CRABP2, Cellular retinoic acid-binding protein 2 in Gallus gallus

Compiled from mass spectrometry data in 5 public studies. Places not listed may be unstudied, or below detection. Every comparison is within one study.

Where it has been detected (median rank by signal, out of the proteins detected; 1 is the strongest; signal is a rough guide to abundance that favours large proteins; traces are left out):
midbrain | rank 610 of 5800 (1 study)
brain | rank 3500 of 6300 (1 study)
bursa of Fabricius (Gallus gallus with Reticuloendotheliosis virus) | rank 3500 of 5600 (1 study)

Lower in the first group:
chondrogenic micromass cultures from chicken embryonic limb bud chondroprogenitor cells; day 15 vs day 1 of chondrogenic culture: 30x (n=3)
chondrogenic micromass cultures from chicken embryonic limb bud chondroprogenitor cells; day 6 vs day 1 of chondrogenic culture: 2.2x (n=3)

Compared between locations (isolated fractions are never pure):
Gallus gallus embryo cells; migrasomes (collagen) vs cell body: 1.9x lower (n=3)
Gallus gallus embryo cells; migrasomes (trypsin) vs cell body: 1.4x lower (n=2)